St7l (Small ribosomal subunit protein eS6), Rattus norvegicus

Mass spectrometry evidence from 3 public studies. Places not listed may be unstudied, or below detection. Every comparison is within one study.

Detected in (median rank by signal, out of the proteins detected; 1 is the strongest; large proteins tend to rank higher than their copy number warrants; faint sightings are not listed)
bone marrow mesenchymal stromal cells: no. 3700 of 7300 (1 study)
INS-1E cells: no. 6000 of 10000 (1 study)

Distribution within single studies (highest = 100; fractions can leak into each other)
fractions of INS-1E cells: membranes 100, nucleus 36, whole 36

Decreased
7-day myotubes vs undifferentiated myoblasts [membrane-enriched fraction of rat L6 myoblast cell line differentiated into myotubes]: 1.8x (n=3)

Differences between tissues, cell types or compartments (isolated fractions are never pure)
membrane fraction vs total lysate [Rattus norvegicus INS-1E cells]: 2.2x higher (n=3)